== Rattus norvegicus Ccsap (Centriole, cilia and spindle-associated protein) ==

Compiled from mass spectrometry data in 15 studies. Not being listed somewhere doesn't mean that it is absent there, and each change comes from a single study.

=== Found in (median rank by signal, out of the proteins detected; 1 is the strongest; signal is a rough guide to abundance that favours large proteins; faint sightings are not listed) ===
nucleus accumbens; rank 1700 of 5900 (2 studies, 1300 to 2000)
brain; rank 1700 of 6100 (2 studies, 1400 to 2000)
hippocampus; rank 2000 of 4800 (7 studies, 1100 to 2300)
cerebellum molecular layer; rank 2400 of 5100 (1 study)
medial prefrontal cortex; rank 2400 of 4500 (1 study)
frontal cortex; rank 2700 of 5800 (2 studies, 2500 to 3000)
neocortex; rank 2100 of 3300 (1 study)
medial amygdala; rank 2600 of 4500 (1 study)
cerebellar white matter; rank 2800 of 4900 (1 study)